Sus scrofa XP_020931439.1 glycerol-3-phosphate dehydrogenase, mitochondrial isoform X3

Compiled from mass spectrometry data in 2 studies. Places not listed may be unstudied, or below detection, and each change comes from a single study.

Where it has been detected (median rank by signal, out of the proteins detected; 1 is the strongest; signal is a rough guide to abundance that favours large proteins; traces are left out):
  biceps femoris muscle  no. 310 of 910 (1 study)
  triceps brachii muscle  no. 340 of 950 (1 study)
  skeletal muscle  no. 510 of 2100 (1 study)
  skeletal muscle (thigh)  no. 700 of 1700 (1 study)
  skeletal muscle (upper arm)  no. 690 of 1600 (1 study)
  muscle satellite cells  no. 1800 of 2700 (1 study)